## Rattus norvegicus Ube2v1, Ubiquitin conjugating enzyme E2 V1 [D3ZFY8]

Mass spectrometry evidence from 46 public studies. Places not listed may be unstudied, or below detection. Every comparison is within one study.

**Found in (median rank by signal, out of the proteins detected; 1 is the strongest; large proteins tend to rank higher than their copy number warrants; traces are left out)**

PC12 cells — no. 130 of 3900 (1 study)
trigeminal ganglion — no. 170 of 4800 (1 study)
testis — no. 230 of 4400 (2 studies, 190 to 280)
lung — no. 250 of 5100 (1 study)
submandibular gland — no. 270 of 4700 (1 study)
skeletal muscle — no. 230 of 3400 (1 study)
cultured neuronal cells — no. 430 of 6300 (1 study)
medial prefrontal cortex — no. 370 of 4500 (1 study)
brain — no. 360 of 3300 (4 studies, 240 to 1200)
medial amygdala — no. 540 of 4500 (1 study)
kidney — no. 570 of 5100 (3 studies, 430 to 1300)
RCS cells — no. 480 of 3400 (1 study)
hippocampus — no. 690 of 4600 (8 studies, middle half 430 to 760)
astrocytes — no. 610 of 3700 (1 study)
heart left ventricle — no. 630 of 3300 (2 studies, 400 to 860)
right ventricle — no. 840 of 5300 (1 study)
cerebellar white matter — no. 830 of 4900 (1 study)
nucleus accumbens — no. 970 of 5900 (2 studies, 340 to 1600)
neocortex — no. 720 of 3300 (1 study)
left ventricle — no. 960 of 5400 (1 study)
left atrium — no. 990 of 5600 (1 study)
right atrium — no. 1000 of 5700 (1 study)
atrial cardiomyocytes — no. 890 of 4400 (1 study)
cardiomyocytes — no. 820 of 3000 (1 study)
cerebral cortex — no. 940 of 3900 (1 study)
cerebellum molecular layer — no. 1100 of 5100 (1 study)
prostate — no. 960 of 3900 (1 study)
cardiac fibroblasts — no. 840 of 2800 (1 study)
heart — no. 760 of 2000 (5 studies, 520 to 2900)
INS-1 cells — no. 1200 of 5000 (1 study)
spinal dorsal horn — no. 720 of 1700 (1 study)
bronchoalveolar lavage fluid — no. 590 of 1100 (1 study)
liver — no. 1100 of 3500 (4 studies, 630 to 1800)
plantaris muscle — no. 610 of 1100 (1 study)
ovary — no. 950 of 2400 (1 study)
frontal cortex — no. 1700 of 6700 (1 study)
cortical neurons — no. 1500 of 4700 (1 study)
neurointermediate lobe of pituitary — no. 2100 of 7800 (1 study)
bone marrow mesenchymal stromal cells — no. 4000 of 7300 (1 study)

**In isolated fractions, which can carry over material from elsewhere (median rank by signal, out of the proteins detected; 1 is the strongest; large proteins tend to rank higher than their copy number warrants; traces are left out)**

cultured neuronal cells, culture medium — no. 380 of 2900 (1 study)
frontal cortex, synaptosomes — no. 1900 of 6700 (1 study)

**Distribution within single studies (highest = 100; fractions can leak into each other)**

brain 100, testis 88, kidney 50, liver 40

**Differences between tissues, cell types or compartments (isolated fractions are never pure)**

Rattus norvegicus; brain vs liver: 2.5x higher (n=3)
Rattus norvegicus; leg muscle vs kidney: 1.8x higher (n=4)
Rattus norvegicus; testis vs kidney: 1.6x higher (n=4)
Rattus norvegicus; testis vs liver: 1.9x higher (n=3)